Danio rerio C-terminal-binding protein 1 (ctbp1) [Q9DEG7]

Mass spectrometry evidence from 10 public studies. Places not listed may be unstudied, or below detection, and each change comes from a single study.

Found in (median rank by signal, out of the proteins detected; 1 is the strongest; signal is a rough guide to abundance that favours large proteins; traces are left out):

  larval trunk  rank 660 of 5700 (1 study)
  larva  rank 590 of 3700 (2 studies, 420 to 760)
  endothelial cells  rank 560 of 2000 (1 study)
  atrium  rank 1300 of 5300 (1 study)
  embryo  rank 1600 of 7700 (1 study)
  ventricle  rank 1400 of 5000 (1 study)
  sperm  rank 1500 of 4700 (1 study)
  eye  rank 1400 of 2700 (1 study)
  PAC2 cells  rank 2100 of 6400 (1 study)
  liver  rank 2500 of 5200 (1 study)